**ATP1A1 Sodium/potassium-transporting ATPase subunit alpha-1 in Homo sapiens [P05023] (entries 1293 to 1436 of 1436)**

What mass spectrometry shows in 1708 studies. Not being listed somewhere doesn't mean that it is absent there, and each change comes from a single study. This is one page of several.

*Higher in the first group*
- human MCF7 breast cancer cells | tamoxifen-resistant (TAMR) vs parental, both serum-starved and unstimulated | 1.9× (n=3)
- human MCF7 breast cancer cells | long-term estrogen-deprived (LTED) cells in their own estrogen-free medium vs parental cells in normal medium | 1.6× (n=3)
- human MCF7 breast cancer cells | long-term estrogen deprivation vs parental regular medium | 1.5× (n=3)
- human MDA-MB-231 breast cancer cells | palbociclib (7 days) vs DMSO, in serum-containing medium | 1.6× (n=2)
- human MDA-MB-231 breast cancer cells | palbociclib (7 days) vs DMSO, serum-free medium for the last 24 h | 1.3× (n=3)
- serum-free culture medium of human MDA-MB-231 breast cancer cells | palbociclib (7 days) vs DMSO | 1.7× (n=3)
- extracellular vesicles secreted by human MOLM-14 acute myeloid leukemia cells | 100 nM crenolanib vs DMSO control | 1.3× (n=3)
- monocyte-derived myeloid cells from healthy human blood donors | CAF-induced MDSC vs immature dendritic cells | 2.9× (n=3)
- immortalized human skeletal muscle cells (7304.1 line) in differentiation medium vs immortalized human skeletal muscle cells (7304.1 line) in proliferation medium | differentiation medium vs proliferation medium | 1.8× (n=3)
- pancreatic cells differentiated in vitro from human embryonic stem cell line HUES8 | day 59 duct-like organoids vs day 13 pancreatic progenitors | 2× (n=3)
- human PaTu-8988T pancreatic cancer cells | 5 uM brequinar (24 h) vs DMSO | 1.5× (n=3)
- human PC-3 prostate cancer cells | long-term zinc treatment vs untreated | 1.7× (n=3)
- human ReNcell neural stem cells differentiated into neurons | day 8 vs day 0 of neuronal induction, 3D culture | 1.3× (n=2)
- human SH-SY5Y neuroblastoma cells | retinoic acid in 10% FBS for 6 days vs undifferentiated | 2× (n=3)
- patient-derived SU-DIPGXIII diffuse midline glioma cells | FB23-2 (8 µM, 24 h) vs DMSO | 1.7× (n=3)
- culture supernatant of human THP-1 cells | TNF plus cycloheximide (4 h) vs before treatment | 4.1× (n=4)
- culture supernatant of human THP-1 cells | TNF plus cycloheximide (24 h) vs before treatment | 2.1× (n=4)
- PMA-differentiated human THP-1 macrophages | MVA infection (12 h) vs mock-infected (12 h) | 1.4× (n=2)
- XRNAX interphase extracts from KSHV-infected human TREx-BCBL1-RTA cells | lytic reactivation vs latent, both UV-crosslinked | 2.1× (n=2)
- human naive pluripotent stem cells differentiated in 2D culture toward trophectoderm | 2% DMSO vs N2B27 medium without DMSO | 1.6×
- culture supernatant of human U937 cells | TNF plus Smac mimetic plus IDN-6556 (3 h) vs untreated | 1.9× (n=4)
- tissue-engineered human veins | reconditioning with whole blood vs decellularized | 3× (n=15)

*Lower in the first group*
- human A375 melanoma cells | BRAF inhibitor-resistant vs sensitive A375 cells | 1.7× (n=3)
- ascending colon biopsies from pediatric patients | Crohn's disease affected area vs control | 1.7× (n=32)
- ascending colon biopsies from pediatric patients | ulcerative colitis affected area vs control | 2× (n=30)
- ascending colon biopsies from pediatric patients | Crohn's disease affected area vs non-affected area | 1.5× (n=32)
- human BT-549 breast cancer cells vs human MCF-10A breast epithelial cells | BT-549 triple-negative breast cancer cells vs non-tumorigenic MCF-10A cells | 1.5× (n=9)
- human cerebral organoids derived from stem cells | day 43 vs day 0 of differentiation | 1.5× (n=4)
- human cerebral organoids derived from stem cells | day 70 vs day 0 of differentiation | 1.7× (n=4)
- human cerebral organoids derived from stem cells | day 120 vs day 0 of differentiation | 1.7× (n=4)
- extracellular vesicles isolated from the interstitium of human colon tissue | colon tumour vs non-tumour mucosa | 2.2× (n=10)
- colon tissue of patients with metastatic colorectal cancer | primary colorectal carcinoma vs normal adjacent mucosa | 3.7× (n=4)
- human neocortex-derived neuroepithelial stem cell cultures | 30 days of differentiation vs undifferentiated stem cells | 2.3× (n=3)
- human neocortex-derived neuroepithelial stem cell cultures | 90 days of differentiation vs undifferentiated stem cells | 1.9× (n=3)
- embryoid bodies differentiated from human hi12 iPSCs vs human hi12 induced pluripotent stem cells | embryoid bodies vs iPSCs | 1.3× (n=3)
- pan-cytokeratin-positive keratinocytes laser-microdissected from FFPE skin biopsies of people | toxic epidermal necrolysis vs healthy skin | 2.3× (n=5)
- human HT-29 colorectal adenocarcinoma cells | 25 µM mitragynine (24 h) vs DMSO vehicle | 1.8× (n=5)
- human HT-29 colorectal adenocarcinoma cells | 50 µM mitragynine (24 h) vs DMSO vehicle | 1.6× (n=5)
- polysomes isolated from human Huh7 cells | poliovirus (4 h) vs mock | 1.6× (n=3)
- human hiPSC-derived Ngn2-induced neurons vs human hiPSCs | Ngn2-induced neurons (18 days) vs hiPSCs | 1.6× (n=2)
- H9 human embryonic stem cells differentiating into induced neurons by NGN2 induction | day 8 vs day 0 of neuronal differentiation | 1.6× (n=2)
- H9 human embryonic stem cells differentiating into induced neurons by NGN2 induction | day 10 vs day 0 of neuronal differentiation | 1.4× (n=2)
- H9 human embryonic stem cells differentiating into induced neurons by NGN2 induction | day 12 vs day 0 of neuronal differentiation | 1.4× (n=2)
- human iPSC-derived cells carrying doxycycline-inducible NGN2, cultured feeder-free | day 7 of neuronal induction vs undifferentiated iPSCs | 1.7× (n=3)
- human induced pluripotent stem cells 201B7 vs human dermal fibroblasts HDF1388 in culture | iPSC 201B7 vs parental dermal fibroblasts | 1.9× (n=3)
- infrarenal abdominal aorta tissue from human adults | aneurysm tissue without thrombus vs control aorta | 2.1× (n=5)
- human KOLF2.1J iPSCs differentiated into neurons in culture | day 7 of neuronal differentiation vs undifferentiated iPSCs | 2× (n=5)
- human KOLF2.1J iPSCs differentiated into neurons in culture | day 10 of neuronal differentiation vs undifferentiated iPSCs | 3× (n=5)
- human KOLF2.1J iPSCs differentiated into neurons in culture | day 14 of neuronal differentiation vs undifferentiated iPSCs | 3× (n=5)
- human KOLF2.1J iPSCs differentiated into neurons in culture | day 21 of neuronal differentiation vs undifferentiated iPSCs | 2.9× (n=5)
- human KOLF2.1J iPSCs differentiated into neurons in culture | day 28 of neuronal differentiation vs undifferentiated iPSCs | 2.3× (n=5)
- formalin-fixed paraffin-embedded kidney explant tissue from humans | diabetic kidney disease vs non-diseased kidney | 1.9× (n=5)
- kidney organoids differentiated from human induced pluripotent stem cells | day 34 vs day 22 of differentiation | 2× (n=3)
- liver tissue of patients with metastatic colorectal cancer vs colon tissue of patients with metastatic colorectal cancer | liver metastasis vs normal adjacent colon mucosa | 3.2× (n=4)
- neural progenitor cells differentiated from human induced pluripotent stem cells vs human induced pluripotent stem cells | neural progenitor cells vs pluripotent stem cells | 4.4× (n=6)
- 3D neural stem cell spheroids derived from human SBAD2 iPSCs by neural induction vs human SBAD2 induced pluripotent stem cells | day 21 neural stem cells vs day 0 iPSCs | 1.7× (n=5)
- human PC3 prostate cancer cells vs human RWPE-1 benign prostate epithelial cells | PC3 prostate cancer cells vs benign RWPE-1 cells, both in MEM | 1.9× (n=3)
- right ventricular myocardium of human hearts | HFrEF without right ventricular dysfunction vs non-failing donor hearts | 1.8× (n=10)
- right ventricular myocardium of human hearts | HFrEF with right ventricular dysfunction vs non-failing donor hearts | 1.9× (n=10)
- in vitro differentiated human SGBS adipocytes | rosiglitazone vs DMSO (4 days) | 1.7× (n=4)
- in vitro differentiated human SGBS adipocytes | 10 µM TBBPS vs DMSO (4 days) | 1.6× (n=4)
- in vitro differentiated human SGBS adipocytes | rosiglitazone vs DMSO (8 days) | 2.2× (n=3)
- in vitro differentiated human SGBS adipocytes | 10 µM TBBPS vs DMSO (8 days) | 2.3× (n=4); this study has 2 more such comparisons
- human SH-SY5Y neuroblastoma cells | differentiated vs undifferentiated, wild type | 1.6× (n=3)
- sonicate fluid from arthroplasty components removed at revision surgery from people | periprosthetic joint infection vs non-infectious arthroplasty failure | 2× (n=24)
- human SW620 colorectal adenocarcinoma cells vs human SW480 colorectal adenocarcinoma cells | SW620 vs SW480 cells | 1.3× (n=3)
- urine of people in living kidney transplantation | recipients 4 weeks after transplantation vs donors before transplantation | 1.8× (n=23)

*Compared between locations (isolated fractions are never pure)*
- Homo sapiens extracellular vesicles | adipocyte-fraction EVs vs stromal vascular fraction EVs | 2.1× lower (n=11)
- Homo sapiens | primary adipocytes vs stromal vascular fraction | 3.1× lower (n=7)
- Homo sapiens ascites | EV-rich SEC fraction vs bulk protein SEC fraction | 50× higher (n=12)
- archival FFPE triple-negative breast cancer tissue, laser-microdissected cellular neighborhoods | immune-enriched vs tumor-enriched cellular neighborhood | 2.1× lower (n=4)
- Homo sapiens culture medium | CAF secretome vs colorectal cancer cell secretome | 1.3× higher (n=9)
- Homo sapiens cardiac progenitor cells extracellular vesicles | P1 subpopulation vs unfractionated bulk sEVs | 3× higher (n=4)
- Homo sapiens cardiac progenitor cells extracellular vesicles | P3 subpopulation vs unfractionated bulk sEVs | 2.1× lower (n=4)
- small extracellular vesicles from human cardiac progenitor cell cultures, SEC-separated | P1 vs P2 subpopulation | 4.5× higher (n=4)
- small extracellular vesicles from human cardiac progenitor cell cultures, SEC-separated | P3 vs P2 subpopulation | 1.8× lower (n=4)
- Homo sapiens CD4+ T cells | membrane/organelle fraction vs cytosol, resting cells | 3.6× higher (n=3)
- Homo sapiens | CD8+ T cells vs B cells | 4.3× higher (n=4)
- Homo sapiens | artery vs adjacent parenchyma, non-demented control | 3.5× lower (n=4)
- cortical brain tissue of healthy adult humans | isolated cerebral vessels vs bulk cortical tissue | 6.6× lower (n=4)
- Homo sapiens cultured cells | nucleus vs cytoplasm in mock-infected cells | 3.9× lower (n=4)
- Homo sapiens | cultured fibroblasts vs cultured keratinocytes | 3.7× lower (n=5)
- conditioned medium of human DiFi colorectal cancer cells | exomeres vs extracellular vesicle pellet, 2D culture | 37× lower (n=3)
- conditioned medium of human DiFi colorectal cancer cells | supermeres vs extracellular vesicle pellet, 2D culture | quantified only in EV pellet 2D (n=3)
- conditioned medium of human DiFi colorectal cancer cells | exomeres vs extracellular vesicle pellet, 3D culture | 37× lower (n=3)
- conditioned medium of human DiFi colorectal cancer cells | supermeres vs extracellular vesicle pellet, 3D culture | quantified only in EV pellet 3D (n=3)
- conditioned medium of human DiFi colorectal cancer cells grown in a 3D hollow-fiber bioreactor | non-vesicular fraction vs small EVs | 110× lower (n=4)
- Homo sapiens | fibroblastic focus vs adjacent alveoli | 1.9× lower (n=6)
- Homo sapiens | fibroblasts vs iPSCs | 1.5× lower (n=3)
- Homo sapiens | foreskin fibroblasts vs H9 embryonic stem cells | 1.3× lower (n=3)
- Homo sapiens | foreskin fibroblasts vs HS980 embryonic stem cells | 1.4× lower (n=3)
- Homo sapiens HBMEC/ciB cells | plasma membrane vs crude membrane in HBMEC/ciB cells | 2× higher (n=3)
- Homo sapiens hCMEC/D3 cells | plasma membrane vs crude membrane in hCMEC/D3 cells | 1.9× higher (n=3)
- Homo sapiens HEK293F cells | nuclear fraction vs cytoplasmic fraction | 1.8× lower (n=4)
- extracellular vesicles from conditioned medium of human Jurkat cells | 100,000 g pellet vs 10,000 g pellet | 1.5× higher (n=3)
- sorted cells of the IDH1-mutant astrocytoma-derived line LGG275 after growth factor withdrawal | CD44-negative GLAST-negative oligodendrocyte-like cells vs CD44-positive GLAST-positive astrocyte-like cells | 2.3× lower (n=3)
- Homo sapiens | liver sinusoidal endothelial cells vs hepatocytes | 1.7× lower (n=3)
- Homo sapiens | MCF-7 vs HEK293 cells | 1.6× higher (n=3)
- extracellular vesicles from human MDA-MB-231 breast cancer cells | MoVes vs small EVs | 2.6× higher (n=3)
- serum-free conditioned medium of human MRC5 lung fibroblasts | extracellular vesicle fraction vs soluble factor fraction | 30× higher (n=5)
- human neural stem cells | nucleus vs whole cell input | 1.7× higher (n=4)
- human neural stem cells | nucleus vs cytosol | 2.5× higher (n=4)
- Homo sapiens | hSYN1::dTomato+ neurons vs SOX2::EGFP+ progenitors at day 40 | 1.8× lower (n=3)
- Homo sapiens | hSYN1::dTomato+ neurons vs SOX2::EGFP+ progenitors at day 60 | 1.4× lower (n=3)
- Homo sapiens | PC3 vs 22RV1 cells, both vehicle controls in full medium | 3.3× higher (n=2)
- Homo sapiens | regulatory T cells vs conventional CD4+ T cells | 1.6× higher (n=3)
- Homo sapiens cell surface | RS4;11 B-ALL cells vs EBV B lymphoblastoid cells | 2.8× lower (n=3)
- Homo sapiens | tumor cell compartment vs stroma compartment, primary tumor | 4× higher (n=12)
- formalin-fixed paraffin-embedded mid-gestation human fetal brain tissue (14-16 gestational weeks) | spinal cord vs cerebral cortex | 2.6× higher (n=6)
- human SW480 colorectal cancer cells | small extracellular vesicles vs cell lysate | 19× higher (n=3)
- human SW480 colorectal cancer cells | large extracellular vesicles vs cell lysate | 19× higher (n=3)
- human SW480 colorectal cancer cells | small membrane-bound remnants vs cell lysate | 14× higher (n=3)
- human SW620 colorectal cancer cells | small extracellular vesicles vs cell lysate | 12× higher (n=3)
- human SW620 colorectal cancer cells | large extracellular vesicles vs cell lysate | 13× higher (n=3)
- human SW620 colorectal cancer cells | small membrane-bound remnants vs cell lysate | 5.9× higher (n=3)
- Homo sapiens trophectoderm stem cells | extracellular vesicles vs whole cell lysate | 11× higher (n=6)
- Homo sapiens | whole adipose tissue vs stromal vascular fraction | 1.7× lower (n=7)

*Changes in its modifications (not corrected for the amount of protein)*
- K212 ubiquitination (GlyGly-Lys) (P05023): human A549-ACE2 cells | SARS-CoV-2 infection (24 h) vs mock | 2.3× lower (n=4)
- K36 ubiquitination (diGly remnant on lysine) (P05023): human SH-SY5Y cells | CCNF knockout vs wild type | 1.8× higher (n=4)
- K468 ubiquitination (GlyGly-Lys) (P05023): human A549-ACE2 cells | SARS-CoV-2 infection (24 h) vs mock | 1.7× lower (n=4)
- K468 ubiquitination (GlyGly on lysine) (P05023): human HepG2 cells stably transduced with lentivirus | serpinc1 overexpression vs control lentivirus | 2.1× higher (n=3)
- K468 ubiquitination (diGly remnant on lysine) (P05023): human SH-SY5Y cells | CCNF knockout vs wild type | 1.8× higher (n=4)
- K526 ubiquitination (diGly remnant on lysine) (P05023): human SH-SY5Y cells | CCNF knockout vs wild type | 1.6× higher (n=4)
- K54 acetylation (P05023): human HAP1 cells | HDAC3 knockout with catalytically inactive HDAC3 vs wild type | 1.4× lower (n=3)
- K661 ubiquitination (diGly remnant on lysine) (P05023): human SH-SY5Y cells | CCNF knockout vs wild type | 1.6× higher (n=4)
- K671 ubiquitination (GlyGly on lysine) (P05023): human TMD8 B-cell lymphoma cells expressing analog-sensitive CSK-T266G | 3-IB-PP1 (5 min) vs DMSO | 2.1× higher (n=3)
- K671 ubiquitination (GlyGly on lysine) (P05023): human TMD8 B-cell lymphoma cells expressing analog-sensitive CSK-T266G | 3-IB-PP1 (15 min) vs DMSO | 2.6× higher (n=3)
- K773 acetylation (P05023): human HAP1 cells | HDAC3 knockout with catalytically inactive HDAC3 vs wild type | 1.4× lower (n=3)
- S16 phosphorylation (P05023): human cardiac myocytes (HCM) in culture | 10% serum (10 min) vs untreated | 2.5× higher (n=4)
- S16 phosphorylation (P05023): human OVCAR5 ovarian cancer cells | cisplatin for 24 h vs untreated, V5-CT45 cells | 2× lower (n=4)
- S16 phosphorylation (P05023): human retinal pigment epithelial cells | USP7 inhibitor (4 h) vs untreated | 1.3× higher (n=2)
- S16 phosphorylation (P05023): human pluripotent stem cells differentiating into cerebral organoids | 4 days vs 0 min of differentiation | 1.8× higher (n=4)
- S16 phosphorylation (P05023): human pluripotent stem cells differentiating into cerebral organoids | 8 days vs 0 min of differentiation | 1.4× higher (n=4)
- S179 phosphorylation (P05023): human DLD-1 cells | 10% serum (10 min) vs untreated | 17× higher (n=4)
- S216 phosphorylation (P05023): human RPE-1 retinal pigment epithelial cells | DYRK1A(WT)-SFB overexpression vs parental | 1.5× higher (n=4)
- S228 phosphorylation (P05023): human pancreatic islets from an organ donor | GLP-1 (100 nM) vs buffer with 10 mM glucose | 2.2× lower (n=4)
- S40 phosphorylation (P05023): human retinal pigment epithelial cells | USP7 inhibitor (2 h) vs untreated | 1.5× higher (n=3)
- S40 phosphorylation (P05023): human retinal pigment epithelial cells | USP7 inhibitor (4 h) vs untreated | 2.1× higher (n=2)
- S653 phosphorylation (P05023): human PANC-1 pancreatic carcinoma cells | vvDD-IL2 vaccinia virus infection vs mock | 1.5× higher (n=4)
- Y10 phosphorylation (P05023): human BL-2 Burkitt lymphoma cells | 30 min anti-IgM stimulation vs unstimulated, both with DMSO solvent | 1.5× higher (n=2)
- Y260 phosphorylation (P05023): human H1975 lung adenocarcinoma cells | osimertinib-resistant AZR4 vs sensitive parental, both DMSO-treated | 1.8× higher (n=3)
- Y260 phosphorylation (P05023): human liver cancer cells | PIM3 overexpression vs control | 2.1× lower (n=3)
- Y55 phosphorylation (P05023): human liver cancer cells | PIM3 overexpression vs control | 4.2× lower (n=3)
- Y55 phosphorylation (P05023): human SW837 colorectal cancer cells | MRTX1257 (72 h) vs DMSO | 3.2× lower (n=4)